Title: pckA – Phosphoenolpyruvate carboxykinase (ATP) in Bacillus subtilis

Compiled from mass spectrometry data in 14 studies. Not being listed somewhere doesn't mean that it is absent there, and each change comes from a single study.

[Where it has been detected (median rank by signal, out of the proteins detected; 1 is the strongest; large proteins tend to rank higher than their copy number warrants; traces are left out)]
- spores and germinating cells [#380 of 1500 (1 study)]
- cultured cells [#470 of 1700 (8 studies, middle half 250 to 610)]
- spores [#520 of 1500 (2 studies, 310 to 720)]
- pellicle biofilm [#720 of 2500 (1 study)]

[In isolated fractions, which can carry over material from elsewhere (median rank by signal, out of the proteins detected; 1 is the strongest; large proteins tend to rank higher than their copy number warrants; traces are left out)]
- cultured cells, cytosol [#24 of 800 (1 study)]
- cultured cells, soluble fraction [#270 of 1700 (1 study)]

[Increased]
- cytosolic proteins of Bacillus subtilis 168 trp+ grown in Belitsky minimal medium; 1 mM diamide for 1 h vs untreated control: 2.9× (n=3)
- Bacillus subtilis cultures grown in LB medium at 37 °C; 60 min at 54 °C vs before heat shock, wild type: 6× (n=3)
- Bacillus subtilis 168 cells grown in LB; transition phase vs late exponential phase, wild type: 17× (n=4)
- Bacillus subtilis 168 cells grown in LB; transition phase vs late exponential phase, ymcA deletion: 6.5× (n=4)
- Bacillus subtilis 168 cells grown in LB; transition phase vs late exponential phase, (p)ppGpp0 mutant: 1.8× (n=4)
- Bacillus subtilis 168 cells grown in LB; transition phase vs late exponential phase, (p)ppGpp0 ymcA double mutant: 1.6× (n=4)

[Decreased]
- Bacillus subtilis PY79 cells with stop codons in rsbRA and rsbS and deletion of other stressosome components; 3% ethanol (60 min) vs untreated, in rsbRA/rsbS stop-codon strain: 1.6× (n=3)
- Bacillus subtilis cultures grown in LB medium at 37 °C; ymcA deletion vs wild type, 60 min after shift to 54 °C: 3.1× (n=3)
- Bacillus subtilis 168 cells grown in LB; ymcA deletion vs (p)ppGpp0 parent, late exponential phase: 2.7× (n=4)